**NCU06210 Large ribosomal subunit protein eL28, Neurospora crassa**

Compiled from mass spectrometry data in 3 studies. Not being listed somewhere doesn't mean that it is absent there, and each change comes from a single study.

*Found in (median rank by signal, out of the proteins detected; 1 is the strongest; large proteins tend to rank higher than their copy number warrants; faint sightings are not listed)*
- cultured cells | no. 230 of 3200 (2 studies, 140 to 310)
- mycelium | no. 680 of 3600 (1 study)
- conidia | no. 940 of 3600 (1 study)